## CELE_ZK524.4 (SNF-related serine/threonine-protein kinase) in Caenorhabditis elegans

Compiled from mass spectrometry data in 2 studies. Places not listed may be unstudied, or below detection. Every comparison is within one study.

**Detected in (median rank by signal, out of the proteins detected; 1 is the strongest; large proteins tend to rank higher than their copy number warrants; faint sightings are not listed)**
young adult  no. 2900 of 5400 (1 study)

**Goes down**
1-day-old adult Caenorhabditis elegans sek-1 mutant worms | cisplatin (300 ug/ml, 6 h) vs untreated, in sek-1 mutants | 1.3-fold (n=4)

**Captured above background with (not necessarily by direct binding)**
streptavidin pull-downs of biotinylated proteins from whole Caenorhabditis elegans animals | DAF-16::TurboID pull-down vs control line pull-down, wild-type background | quantified only in DAF-16 wild type (n=3)